## Adducin 3 (ADD3) in Chlorocebus sabaeus [A0A0D9QYQ6]

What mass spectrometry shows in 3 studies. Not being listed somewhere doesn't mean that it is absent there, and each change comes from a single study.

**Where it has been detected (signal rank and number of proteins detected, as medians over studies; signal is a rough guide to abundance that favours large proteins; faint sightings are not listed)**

- COS-7 cells [rank 3400 of 7900 (1 study)]
- Vero E6 cells (Chlorocebus sabaeus with Severe acute respiratory syndrome coronavirus 2) [rank 2900 of 5300 (2 studies, 1900 to 3900)]
- Vero E6 cells [rank 3800 of 6100 (1 study)]